P0644B06.3-1 Calmodulin-binding protein-like in Oryza sativa

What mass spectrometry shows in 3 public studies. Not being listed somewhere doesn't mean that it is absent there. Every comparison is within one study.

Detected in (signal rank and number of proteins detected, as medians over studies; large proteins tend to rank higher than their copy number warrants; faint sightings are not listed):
- seed; rank 350 of 6000 (1 study)
- leaf; rank 740 of 7700 (2 studies, 490 to 990)

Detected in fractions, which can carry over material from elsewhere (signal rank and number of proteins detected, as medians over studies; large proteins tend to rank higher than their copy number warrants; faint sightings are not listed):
- leaf sheath, plasma membrane; rank 40 of 1900 (1 study)
- etiolated seedling, plasma membrane; rank 42 of 1500 (1 study)
- leaf, plasma membrane; rank 85 of 2000 (1 study)

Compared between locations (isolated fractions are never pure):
- seed vs leaf, in Oryza sativa: 1.9-fold higher (n=3)